## SCO1 – Cu-binding protein, Candida albicans

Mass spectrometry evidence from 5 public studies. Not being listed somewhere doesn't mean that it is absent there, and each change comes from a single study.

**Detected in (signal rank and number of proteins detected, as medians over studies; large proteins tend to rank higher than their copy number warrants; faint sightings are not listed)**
cultured cells | no. 1600 of 3600 (3 studies, 970 to 2300)
bone marrow-derived macrophages (Mus musculus with Candida albicans) | no. 3700 of 9300 (1 study)

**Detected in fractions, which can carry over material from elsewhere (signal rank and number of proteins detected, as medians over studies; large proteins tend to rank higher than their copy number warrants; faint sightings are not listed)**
cultured cells, mitochondria | no. 300 of 2000 (1 study)